CELE_Y50D7A.10 (ADF-H domain-containing protein), Caenorhabditis elegans

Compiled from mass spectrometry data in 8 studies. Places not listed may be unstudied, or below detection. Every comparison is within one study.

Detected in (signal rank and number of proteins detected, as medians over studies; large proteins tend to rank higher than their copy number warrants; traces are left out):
embryo; rank 1200 of 1900 (1 study)
whole organism; rank 2500 of 4900 (2 studies)
whole body; rank 3100 of 5100 (3 studies, 2300 to 3500)
whole animal; rank 4200 of 6000 (1 study)

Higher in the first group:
single whole adult Caenorhabditis elegans worms | adult day 5 vs adult day 1 | 1.7-fold (n=11)